== Zymomonas mobilis ZMO1461 Aminoglycoside phosphotransferase ==

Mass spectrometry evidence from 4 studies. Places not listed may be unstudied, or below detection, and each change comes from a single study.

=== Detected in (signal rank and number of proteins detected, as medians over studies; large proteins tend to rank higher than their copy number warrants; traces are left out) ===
- cultured cells  #1100 of 1600 (1 study)

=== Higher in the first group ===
- cellobiose-adapted growth vs glucose growth, in cell pellets of Zymomonas mobilis ZM4 expressing Caulobacter crescentus glycosyl hydrolase GH3: 1.8× (n=3)

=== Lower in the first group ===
- 6 h vs first sample during ammonium-limited shift to N2 fixation, in anaerobic minimal-medium cultures of Zymomonas mobilis ZM4 grown on glucose: 3.4× (n=3)
- 0.3 M ethanol vs untreated minimal medium, in Zymomonas mobilis ZM4 cultures grown anaerobically: 2× (n=3)
- 0.6 M ethanol vs untreated minimal medium, in Zymomonas mobilis ZM4 cultures grown anaerobically: 2.6× (n=3)
- 0.8 M ethanol vs untreated minimal medium, in Zymomonas mobilis ZM4 cultures grown anaerobically: 4.3× (n=3)
- 0.1 M isobutanol vs untreated minimal medium, in Zymomonas mobilis ZM4 cultures grown anaerobically: 2.3× (n=4)
- 0.15 M isobutanol vs untreated minimal medium, in Zymomonas mobilis ZM4 cultures grown anaerobically: 4.7× (n=4)